Mus musculus Gm45927 Secretory carrier-associated membrane protein

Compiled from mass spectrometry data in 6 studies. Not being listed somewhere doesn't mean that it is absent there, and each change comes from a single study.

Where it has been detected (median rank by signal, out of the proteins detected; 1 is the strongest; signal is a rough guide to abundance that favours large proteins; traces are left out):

- embryo: rank 1900 of 5700 (1 study)
- fibroblasts: rank 2400 of 7900 (1 study)
- AML12 cells: rank 2000 of 4100 (1 study)
- striatum: rank 2900 of 7800 (1 study)
- head: rank 2500 of 5800 (1 study)
- gastruloids: rank 2400 of 5000 (1 study)
- blood progenitor cells: rank 3100 of 8300 (1 study)
- B cells: rank 5000 of 7500 (1 study)